atp5meb ATP synthase subunit e, mitochondrial in Danio rerio

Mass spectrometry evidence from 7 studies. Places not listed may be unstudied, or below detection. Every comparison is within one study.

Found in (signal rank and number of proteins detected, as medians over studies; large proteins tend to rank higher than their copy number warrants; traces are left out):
• heart atrium	rank 160 of 830 (1 study)
• medulla oblongata	rank 160 of 580 (1 study)
• eye	rank 440 of 2700 (1 study)
• telencephalon	rank 230 of 700 (1 study)
• liver	rank 660 of 5200 (1 study)
• tectum and habenula	rank 310 of 720 (1 study)
• sperm	rank 1100 of 4700 (1 study)
• larva	rank 2100 of 6000 (1 study)

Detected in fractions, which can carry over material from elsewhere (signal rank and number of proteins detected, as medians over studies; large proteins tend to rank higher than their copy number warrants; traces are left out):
• skeletal muscle, mitochondria	rank 190 of 1100 (1 study)

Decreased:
• bbs1 knockout vs wild type — whole eyes of adult zebrafish — 1.7x (n=4)